rplM 50S ribosomal protein L13 in Rhizobium favelukesii

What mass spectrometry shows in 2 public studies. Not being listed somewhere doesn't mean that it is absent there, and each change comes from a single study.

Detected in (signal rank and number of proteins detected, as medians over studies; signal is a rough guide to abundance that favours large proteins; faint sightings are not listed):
* cultured cells: rank 98 of 3300 (1 study)

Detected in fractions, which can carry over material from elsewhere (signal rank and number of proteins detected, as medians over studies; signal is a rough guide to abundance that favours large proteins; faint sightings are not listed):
* cultured cells, membranes: rank 20 of 2800 (1 study)
* cultured cells, cytosol: rank 130 of 1800 (1 study)